Diacylglycerol kinase zeta (DGKZ), Homo sapiens [Q13574]

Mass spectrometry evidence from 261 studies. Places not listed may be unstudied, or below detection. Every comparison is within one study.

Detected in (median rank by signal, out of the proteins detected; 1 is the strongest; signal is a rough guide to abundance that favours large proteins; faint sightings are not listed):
  Merkel cell carcinoma xenograft tumor (Homo sapiens with Mus musculus) | rank 1100 of 11000 (1 study)
  prefrontal cortex | rank 1300 of 8500 (1 study)
  ML-2 cells | rank 1100 of 5800 (1 study)
  naive T cells | rank 1300 of 5400 (1 study)
  Purkinje cells | rank 1100 of 3400 (1 study)
  Kasumi-1 cells | rank 1400 of 4500 (3 studies, 1400 to 2200)
  EOL-1 cells | rank 1600 of 5900 (1 study)
  MUTZ-3 cells | rank 1400 of 4200 (1 study)
  memory T cells | rank 1600 of 5500 (1 study)
  CD34+ hematopoietic stem/progenitor cells | rank 1900 of 7000 (1 study)
  OCI-AML3 cells | rank 1800 of 6000 (1 study)
  PLB-985 cells | rank 1800 of 5900 (1 study)
  urinary bladder | rank 950 of 1600 (1 study)
  NB4 cells | rank 2000 of 6000 (1 study)
  white matter | rank 1800 of 4700 (2 studies, 1600 to 2000)
  THP-1 cells (Homo sapiens with Semliki Forest virus) | rank 1800 of 4900 (1 study)
  OCI-AML5 cells | rank 2000 of 5900 (1 study)
  CD4+CCR6+ T cells | rank 1900 of 5000 (1 study)
  HL-60 cells | rank 2000 of 5700 (3 studies, 1200 to 3700)
  SKM-1 cells | rank 2100 of 6000 (1 study)
  urothelial cells | rank 2400 of 7500 (1 study)
  hippocampus | rank 1800 of 4200 (3 studies, 1700 to 3500)
  adipose tissue mast cells | rank 1500 of 3000 (1 study)
  JJN-3 cells | rank 2500 of 8400 (1 study)
  KBM-7 cells | rank 2400 of 7500 (1 study)
  perirhinal cortex | rank 1900 of 4900 (1 study)
  cerebral cortex | rank 2100 of 5500 (5 studies, 950 to 3800)
  Mono-Mac-6 cells | rank 2200 of 6000 (1 study)
  hippocampal graft (Homo sapiens with Mus musculus) | rank 2500 of 7600 (1 study)
  skin mast cells | rank 1600 of 2900 (1 study)
  frontal cortex | rank 1700 of 3300 (1 study)
  dentate gyrus | rank 2100 of 4900 (1 study)
  middle temporal gyrus | rank 1700 of 3200 (1 study)
  premotor cortex | rank 1800 of 3700 (1 study)
  low-density neutrophils | rank 1700 of 3200 (1 study)
  AML cells | rank 2300 of 5800 (4 studies, 1400 to 3100)
  bronchoalveolar lavage fluid | rank 2000 of 4600 (1 study)
  MOLM-13 cells | rank 2300 of 5800 (3 studies, 850 to 5100)
  THP-1 cells | rank 2300 of 5500 (14 studies, middle half 1600 to 2500)
  CD4+ CAR-T cells | rank 2200 of 5100 (1 study)
  sensorimotor cortex | rank 1700 of 3200 (1 study)
  HaCaT cells (Homo sapiens with Human alphaherpesvirus 1) | rank 2500 of 6600 (1 study)
  urothelial cells (Homo sapiens with BK polyomavirus) | rank 2700 of 7500 (1 study)
  peripheral blood mononuclear cells | rank 2500 of 6100 (4 studies, 1700 to 3500)
  MM6 cells | rank 2400 of 5900 (1 study)
  blood neutrophils | rank 2000 of 3900 (6 studies, 1600 to 2400)
  ME-1 cells | rank 2400 of 5800 (1 study)
  entorhinal cortex | rank 2200 of 4800 (1 study)
  MV4-11 cells | rank 2700 of 7000 (4 studies, 2200 to 4300)
  KG-1 cells | rank 2500 of 6000 (1 study)
  monocytes | rank 2000 of 3900 (1 study)
  T-ALL cells | rank 2800 of 7500 (1 study)
  peripheral blood AML blasts | rank 2400 of 5500 (1 study)
  OCI-AML2 cells | rank 2400 of 5200 (2 studies, 1700 to 3000)
  CD34+ bone marrow cells | rank 2100 of 4100 (1 study)
  choroid plexus organoids | rank 2600 of 6300 (1 study)
  U937 cells | rank 2600 of 6100 (4 studies, 2300 to 2900)
  blood platelets | rank 2200 of 4100 (1 study)
  THP-1 macrophages (Homo sapiens with Vaccinia virus) | rank 2900 of 7200 (1 study)
  PL-21 cells | rank 2600 of 5700 (1 study)
  THP-1 macrophages | rank 2600 of 5500 (6 studies, 2200 to 3300)
  CD3+ T cells | rank 1900 of 3100 (1 study)
  peripheral blood leukemia cells | rank 2600 of 5600 (3 studies, 2400 to 2900)
  right atrium | rank 2500 of 5200 (2 studies, 2300 to 2700)
  1321N1 cells | rank 3700 of 11000 (1 study)
  temporal cortex | rank 2300 of 4300 (1 study)
  iPSC-derived cortical neurons | rank 2400 of 4600 (1 study)
  pelvis | rank 2600 of 5400 (1 study)
  UT-7 cells | rank 2700 of 5900 (1 study)
  neutrophils | rank 2000 of 3100 (4 studies, 1500 to 2900)
  mobilized peripheral blood CD34+ cells | rank 3300 of 8300 (1 study)
  cerebellum | rank 2200 of 3700 (3 studies, 1700 to 2200)
  vertebra bone marrow | rank 2700 of 5400 (1 study)
  embryoid bodies | rank 3600 of 9500 (1 study)
  pelvis bone marrow | rank 2700 of 5500 (1 study)
  NALM-6 cells | rank 3300 of 8100 (1 study)
  U1 cells (Homo sapiens with Human immunodeficiency virus 1) | rank 3000 of 6400 (1 study)
  RC-K8 cells | rank 3300 of 7800 (1 study)
  leukemic stem/progenitor cells | rank 3300 of 7800 (1 study)
  platelets | rank 2300 of 3800 (2 studies, 2000 to 2500)
  MCF7 and T47D cells | rank 3200 of 7400 (1 study)
  22Rv1 cells | rank 2700 of 5100 (2 studies, 1500 to 4000)
  MM.1S cells | rank 3300 of 7100 (2 studies, 2000 to 4500)
  OCI-Ly1 cells | rank 3600 of 7900 (1 study)
  AML blasts | rank 3100 of 5800 (2 studies, 2800 to 3400)
  left atrium | rank 2900 of 5300 (1 study)
  iPSC-derived microglia | rank 3300 of 6700 (2 studies, 3100 to 3600)
  pancreatic neuroendocrine neoplasm | rank 3400 of 7000 (1 study)
  blood | rank 2400 of 3400 (1 study)
  colon goblet cells | rank 3400 of 6800 (1 study)
  induced regulatory T cells | rank 2400 of 3500 (1 study)
  cerebral organoids | rank 3400 of 6800 (2 studies, 2600 to 4300)
  brain | rank 2900 of 4900 (2 studies, 2700 to 3100)
  cortical organoids | rank 3200 of 6100 (1 study)
  Jurkat cells | rank 3500 of 7100 (10 studies, middle half 3000 to 3800)
  nasal epithelium ALI culture | rank 2700 of 4300 (1 study)
  A673 cells | rank 3300 of 5900 (2 studies, 3200 to 3300)
  nasal epithelium ALI culture (Homo sapiens with Severe acute respiratory syndrome coronavirus 2) | rank 2800 of 4300 (1 study)
  T47D cells | rank 3600 of 6900 (1 study)
  pancreatic islets | rank 3600 of 6900 (1 study)
  PANC-1 cells | rank 3700 of 7200 (4 studies, 2600 to 4700)
  SIG-M5 cells | rank 3300 of 5800 (1 study)
  CA1 region of hippocampus | rank 3200 of 5300 (1 study)
  skin tumor | rank 3600 of 6500 (1 study)
  placenta barrier model | rank 3700 of 7000 (1 study)
  SD-1 cells | rank 3400 of 5700 (1 study)
  AsPC-1 cells | rank 3700 of 6700 (1 study)
  T cells | rank 3100 of 4700 (2 studies, 2700 to 3500)
  SUM159PT cells | rank 3800 of 7200 (1 study)
  CD8+ CAR-T cells | rank 3600 of 6400 (1 study)
  SW620 cells | rank 4000 of 7900 (1 study)
  CD4+ T cells | rank 4000 of 7700 (3 studies, 1700 to 4700)
  SH-SY5Y cells | rank 4000 of 7700 (2 studies, 3500 to 4500)
  MDA-MB-468 cells | rank 4700 of 11000 (1 study)
  GSC456 glioblastoma stem cells | rank 3800 of 7000 (1 study)
  D283 Med cells | rank 4500 of 9600 (1 study)
  MCF-7 cells | rank 4200 of 7900 (8 studies, middle half 3900 to 4600)
  NCI-H929 cells | rank 4300 of 8500 (1 study)
  NCI-H292 cells | rank 3600 of 6000 (1 study)
  microglia | rank 4000 of 7200 (1 study)
  lung microvascular endothelial cells | rank 3200 of 4600 (1 study)
  cultured breast cell line | rank 4000 of 6900 (1 study)
  Ramos cells | rank 3900 of 6800 (1 study)
  induced neurons | rank 4200 of 7800 (2 studies, 4000 to 4400)
  articular chondrocytes | rank 4100 of 7200 (1 study)
  iPSC-derived myoblasts | rank 3600 of 5700 (1 study)
  COR-L24 cells | rank 4500 of 8500 (1 study)
  SK-MEL-147 cells | rank 4300 of 8000 (1 study)
  LS180 cells | rank 5100 of 11000 (1 study)
  MOLT-4 cells | rank 3700 of 5600 (2 studies, 3200 to 4100)
  SW480 cells | rank 4400 of 7900 (1 study)
  craniopharyngioma | rank 3600 of 5300 (1 study)
  vertebra | rank 3700 of 5700 (1 study)
  trophectoderm-like cells | rank 4600 of 8600 (1 study)
  JeKo-1 cells | rank 3700 of 5500 (1 study)
  mammary xenograft tumor (Homo sapiens with Mus musculus) | rank 4500 of 8100 (1 study)
  monocyte-derived macrophages | rank 3800 of 5700 (3 studies, 2100 to 4200)
  KG-1a cells | rank 3900 of 6000 (1 study)
  induced pluripotent stem cells | rank 4400 of 7600 (4 studies, 3500 to 4900)
  embryonic stem cells | rank 4800 of 9000 (3 studies, 4100 to 6000)
  U2OS cells | rank 4500 of 7600 (5 studies, 3600 to 6800)
  dermal microvascular endothelial cells | rank 4200 of 6700 (2 studies, 4100 to 4300)
  A431 cells | rank 4600 of 7900 (1 study)
  HEK293 cells | rank 4600 of 7700 (6 studies, 2300 to 6000)
  iPSC-derived neural cells | rank 4800 of 8300 (1 study)
  K562 cells | rank 4500 of 7500 (9 studies, middle half 4100 to 4900)
  HT-29 cells | rank 4600 of 7500 (3 studies, 3800 to 6200)
  iPSC-derived macrophages | rank 4300 of 6400 (2 studies, 2300 to 6200)
  mesenchymal stem cells | rank 4600 of 7500 (1 study)
  OPM-2 cells | rank 4800 of 8100 (1 study)
  RKO cells | rank 4500 of 7200 (2 studies, 4300 to 4700)
  HCT116 cells | rank 4900 of 8400 (4 studies, 4200 to 5800)
  organotypic epidermis | rank 4400 of 6700 (1 study)
  renal proximal tubular epithelial cells | rank 4700 of 7500 (1 study)
  BT-474 cells | rank 4900 of 8000 (2 studies, 3400 to 6300)
  renal proximal tubular epithelial cells (Homo sapiens with BK polyomavirus) | rank 4800 of 7500 (1 study)
  NCI-H1975 cells | rank 4900 of 7900 (1 study)
  MD55A3 cells | rank 4900 of 7700 (1 study)
  PSN1 cells | rank 5300 of 8900 (1 study)
  TIG-3 cells | rank 4600 of 6700 (1 study)
  HFFF-TERT fibroblasts (Homo sapiens with human cytomegalovirus) | rank 4800 of 7300 (1 study)
  HaCaT cells | rank 5200 of 8400 (3 studies, 2400 to 6200)
  transplanted colon organoids | rank 4600 of 6700 (1 study)
  iPSC-derived neurons | rank 5100 of 8100 (3 studies, 4800 to 5600)
  BLM cells | rank 5000 of 7700 (1 study)
  lentoid bodies | rank 5300 of 8700 (1 study)
  kidney tubular epithelial cells | rank 5500 of 9200 (1 study)
  LP-1 cells | rank 5100 of 8100 (1 study)
  fibroblasts | rank 4900 of 7300 (1 study)
  SW1463 cells | rank 5300 of 8600 (1 study)
  cancer cell lines | rank 4900 of 7300 (1 study)
  iPSC-derived cardiac cells | rank 4800 of 6800 (1 study)
  U-87 MG cells | rank 5000 of 7400 (1 study)
  fibroblasts (Homo sapiens with Murine respirovirus) | rank 5000 of 7300 (1 study)
  HAP1 cells | rank 5600 of 9000 (2 studies, 5100 to 6000)
  iPSC-derived neuronal cells | rank 5200 of 7600 (1 study)
  NCI-H660 cells | rank 5800 of 9500 (1 study)
  kidney endothelial cells | rank 5500 of 8500 (1 study)
  293T cells (Homo sapiens with Severe acute respiratory syndrome coronavirus 2) | rank 5200 of 7600 (1 study)
  SK-MEL-2 cells | rank 5400 of 8000 (1 study)
  293T cells | rank 5200 of 7600 (1 study)
  lung endothelial cells | rank 5600 of 8500 (1 study)
  MDA-MB-231 cells | rank 5600 of 8500 (4 studies, 4700 to 6200)
  SEM cells | rank 5500 of 8100 (1 study)
  lymphoma cell lines | rank 5900 of 9100 (1 study)
  A375 cells | rank 5900 of 9000 (1 study)
  HEK293T cells | rank 5900 of 9100 (2 studies, 5100 to 6700)
  LPS141 cells | rank 5600 of 8200 (1 study)
  cardiac endothelial cells | rank 5700 of 8400 (1 study)
  SK-MEL-28 cells | rank 6500 of 11000 (1 study)
  MIA PaCa-2 cells | rank 5800 of 8600 (1 study)
  foreskin fibroblasts | rank 6000 of 8800 (1 study)
  A549 cells (Homo sapiens with Influenza A virus) | rank 6000 of 8600 (1 study)
  colorectal tumor | rank 6600 of 10000 (1 study)
  prostate cancer cells | rank 6500 of 9600 (1 study)
  iPSC-derived cardiomyocytes | rank 7400 of 11000 (1 study)

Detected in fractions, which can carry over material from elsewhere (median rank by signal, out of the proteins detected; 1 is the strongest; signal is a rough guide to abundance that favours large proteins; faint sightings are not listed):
  HT-1197 cells, amyloid fraction | rank 360 of 1500 (1 study)
  angular gyrus, sarkosyl-insoluble fraction | rank 860 of 7500 (1 study)
  metastatic melanoma tissue, extracellular vesicles | rank 1700 of 6000 (1 study)

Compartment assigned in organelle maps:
  cytosol, including cytoskeleton | MCF7 cells, NCI-H322 cells
  cytosol | HEK293 cells, SGBS adipocytes
  nucleus | iNeurons

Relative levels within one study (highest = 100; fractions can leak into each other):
  SK-BR-3 cells 100, HCC1187 cells 90, MCF7 cells 79, LCC2 cells 72, down to BT-549 cells 48
  SUM185PE cells 100, HCC2157 cells 76, HCC1599 cells 73, MDA-MB-453 cells 71, down to BT-549 cells 52
  right atrium 100, left atrium 73, left ventricle 9
  ML-2 cells 100, Kasumi-1 cells 77, EOL-1 cells 59, OCI-AML2 cells 55, down to HEL92.1.7 cells 6
  KARPAS-45 cells 100, REH cells 70, RPMI-8402 cells 63, BE-13 cells 59, down to SEM cells 15
  COR-L24 cells 100, TT cells 15, KYSE-270 cells 14, SU.86.86 cells 3
  Jurkat cells 100, CAL-33 cells 63, SK-N-AS cells 45, HEK293T cells 24
  PANC-1 cells 100, AsPC-1 cells 53, MIA PaCa-2 cells 20, SW1990 cells 15, down to Panc 10.05 cells 1
  Jurkat cells 100, U2OS cells 30, MCF7 cells 26, HEK293 cells 13, down to HepG2 cells 4
  NOMO-1 cells 100, MOLM-16 cells 70, K562 cells 27

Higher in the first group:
  EBV infection (7 days) vs uninfected — primary B cells isolated from human peripheral blood and cultured — 1.5× (n=3)
  EBV infection (14 days) vs uninfected — primary B cells isolated from human peripheral blood and cultured — 1.7× (n=3)
  EBV infection (28 days) vs uninfected — primary B cells isolated from human peripheral blood and cultured — 1.8× (n=3)
  cortical organoids (IDMA medium) vs undifferentiated iPSCs — 10-week cortical organoids differentiated from human induced pluripotent stem cells vs human induced pluripotent stem cells (UCLiOO017-A-1 line) — 1.7× (n=3)
  cortical organoids (BrainPhys medium) vs undifferentiated iPSCs — 10-week cortical organoids differentiated from human induced pluripotent stem cells vs human induced pluripotent stem cells (UCLiOO017-A-1 line) — 2.4× (n=3)
  FLAG-UPF3A overexpression vs wild type — human HEK293 cells — quantified only in UPF3A overexpression (n=4)
  HBO1 overexpression vs empty vector — human HEK293T cells — quantified only in HBO1 overexpression (n=3)
  venetoclax-azacitidine resistant subline vs parental — human HL-60 acute myeloid leukemia cells — 4.2× (n=4)
  day 2 vs day 0 of neuronal differentiation — H9 human embryonic stem cells differentiating into induced neurons by NGN2 induction — 1.5× (n=2)
  day 4 vs day 0 of neuronal differentiation — H9 human embryonic stem cells differentiating into induced neurons by NGN2 induction — 1.7× (n=2)
  iPSC 201B7 vs parental dermal fibroblasts — human induced pluripotent stem cells 201B7 vs human dermal fibroblasts HDF1388 in culture — 2.6× (n=3)
  day 60 vs day 5 of maturation, cTnC D65A mutant — human iPSC-derived cardiomyocytes — 3.3× (n=3)
  day 3 of neuronal differentiation vs undifferentiated iPSCs — human KOLF2.1J iPSCs differentiated into neurons in culture — 1.6× (n=5)
  differentiation day 3 (72 h) vs proliferating myoblasts (day -1) — immortalized human KM155C25 skeletal muscle satellite cells — 1.4× (n=3)
  differentiation day 4 (96 h) vs proliferating myoblasts (day -1) — immortalized human KM155C25 skeletal muscle satellite cells — 1.5× (n=3)
  CAF-induced MDSC vs immature dendritic cells — monocyte-derived myeloid cells from healthy human blood donors — 1.9× (n=3)
  day 18 vs day 0 of neuronal induction, 2D culture — human ReNcell neural stem cells differentiated into neurons — 1.6× (n=2)
  day 8 vs day 0 of neuronal induction, 3D culture — human ReNcell neural stem cells differentiated into neurons — 1.4× (n=2)
  day 18 vs day 0 of neuronal induction, 3D culture — human ReNcell neural stem cells differentiated into neurons — 1.6× (n=2)
  differentiated vs undifferentiated, wild type — human SH-SY5Y neuroblastoma cells — 2.1× (n=3)
  hTERT and SV40 large/small T immortalization vs parental cells — human TIG-3 diploid fibroblast lines — quantified only in TS immortalized (n=4)
  reconditioning with whole blood vs decellularized — tissue-engineered human veins — 1.5× (n=15)

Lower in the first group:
  chronic heat stress 39 °C for 1 day vs 37 °C, wild type — human HEK293T cells — 1.5× (n=3)
  Inflachromene (5 days) vs untreated — proliferative early-passage human IMR90 lung fibroblasts — 1.6× (n=3)
  day 21 of neuronal differentiation vs undifferentiated iPSCs — human KOLF2.1J iPSCs differentiated into neurons in culture — 1.7× (n=5)
  imatinib-resistant ImR vs parental K562, both drug-free — human K562 chronic myeloid leukemia cells and their imatinib-resistant derivative ImR — 1.5× (n=4)
  co-culture with neural progenitor cells vs spheroids alone — human MCF-7 breast cancer cells FACS-sorted from 3D spheroids — 1.4× (n=4)
  long-term estrogen-deprived (LTED) vs parental, both serum-starved and unstimulated — human MCF7 breast cancer cells — 1.8× (n=3)
  tamoxifen-resistant (TAMR) vs parental, both serum-starved and unstimulated — human MCF7 breast cancer cells — 2× (n=3)
  long-term estrogen-deprived (LTED) cells in their own estrogen-free medium vs parental cells in normal medium — human MCF7 breast cancer cells — 1.6× (n=3)
  tamoxifen-resistant (TAMR) cells with 4-hydroxytamoxifen vs parental cells in normal medium — human MCF7 breast cancer cells — 1.6× (n=3)
  100 nM crenolanib vs DMSO control — extracellular vesicles secreted by human MOLM-14 acute myeloid leukemia cells — 1.6× (n=3)
  10 nM crenolanib plus 50 nM HPI-1 vs DMSO control — extracellular vesicles secreted by human MOLM-14 acute myeloid leukemia cells — 1.5× (n=3)
  IGF1 supplementation vs none, day 3 of differentiation — primary human myotubes differentiated in culture from skeletal muscle myoblasts in serum-free medium — 1.9× (n=4)
  semantic dementia vs non-demented controls — laser-microdissected grey matter of temporal cortex from human post-mortem brain — 1.6× (n=22)
  H2O2 (60 min) vs untreated — chromatin fraction of human U2OS cells — quantified only in untreated (n=4)
  100 mM ethanol for 48 h vs untreated — human VL-17A cells (HepG2 derivative overexpressing alcohol dehydrogenase and CYP2E1) — 1.5× (n=5)

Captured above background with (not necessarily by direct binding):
  modified AMANZI A RNA pull-down vs sense control RNA pull-down — RNA pull-downs from nuclear extract of human cultured cells — 2× (n=3)
  unmodified AMANZI A RNA pull-down vs sense control RNA pull-down — RNA pull-downs from nuclear extract of human cultured cells — 2.1× (n=3)
  TurboID-RNF10 (24 h) pull-down vs TurboID-eGFP (6 h induction) pull-down — streptavidin pull-downs of biotinylated proteins from human HEK293 Flp-In cells expressing TurboID-RNF10 vs streptavidin pull-downs of biotinylated proteins from human HEK293 Flp-In cells expressing TurboID-eGFP — 8.2× (n=3)
  EV RNA-tagged pull-down vs control, 1 h co-incubation — RNA-binding protein pull-downs from human Jurkat T cells co-incubated with EVs from RBE cells — 2.2× (n=3)
  poly(I:C) vs poly(C) — nucleic acid affinity pull-downs from lysates of human THP-1 cells — 2.2× (n=4)
  NS2A BioID vs negative control — BioID proximity-labelled proteins from human T-REx HEK293 cells — 7.5× (n=3)

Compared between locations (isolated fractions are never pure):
  FOXJ1-positive vs FOXJ1-negative epithelium — laser-microdissected epithelial cells from human fallopian tube lesions and high-grade serous carcinoma — 1.9× higher (n=25)
  left atrium vs left ventricle — human heart tissue biopsies from patients undergoing mitral valve surgery — 8.3× higher (n=3)
  islets vs exocrine tissue, non-pregnant — Homo sapiens — 2.4× higher (n=6)
  RKO cells vs iPSCs — Homo sapiens — 1.5× lower (n=3)
  skull vs pelvis — Homo sapiens — 1.9× lower (n=15)

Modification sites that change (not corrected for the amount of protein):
  S258 phosphorylation (Q13574): 30 min anti-IgM stimulation vs unstimulated, both with DMSO solvent — human BL-2 Burkitt lymphoma cells — 2.9× higher (n=2)
  S635 phosphorylation (Q13574): 10% serum (10 min) vs untreated — human HaCaT cells — 10× higher (n=4)
  S705 phosphorylation (Q13574): 30 min anti-IgM stimulation vs unstimulated, both with DMSO solvent — human BL-2 Burkitt lymphoma cells — 1.9× higher (n=2)
  S705 phosphorylation (Q13574): lipid-tethered Siglec-9 glycopolypeptide vs vehicle, both with LPS for 5 min — CMAS knockout THP-1 macrophages stimulated with LPS — 3.2× higher (n=3)
  S781 phosphorylation (Q13574): 30 min anti-IgM stimulation vs unstimulated, both with DMSO solvent — human BL-2 Burkitt lymphoma cells — 1.6× higher (n=2)
  S781 phosphorylation (Q13574): cisplatin for 24 h vs untreated, V5-CT45 cells — human OVCAR5 ovarian cancer cells — quantified only in CT45 untreated (n=4)
  S781 phosphorylation (Q13574): USP7 inhibitor (4 h) vs untreated — human retinal pigment epithelial cells — 1.6× higher (n=2)
  S781 phosphorylation (Q13574): okadaic acid vs untreated — human retinal pigment epithelial cells — 3× higher (n=3)
  S781 phosphorylation (Q13574): lipid-tethered Siglec-9 glycopolypeptide vs vehicle, both with LPS for 5 min — CMAS knockout THP-1 macrophages stimulated with LPS — 1.5× higher (n=3)
  T254 phosphorylation (Q13574): 30 min anti-IgM stimulation vs unstimulated, both with DMSO solvent — human BL-2 Burkitt lymphoma cells — 1.6× higher (n=2)
  T71 phosphorylation (Q13574): 10% serum (10 min) vs untreated — human BT-474 cells — 3.1× higher (n=4)
  T71 phosphorylation (Q13574): 10% serum (10 min) vs untreated — human cardiac myocytes (HCM) in culture — 6.9× higher (n=4)
  T71 phosphorylation (Q13574): 10% serum (10 min) vs untreated — human HaCaT cells — 7.9× higher (n=4)
  T71 phosphorylation (Q13574): 10% serum (10 min) vs untreated — human ML-1 cells — 10× higher (n=4)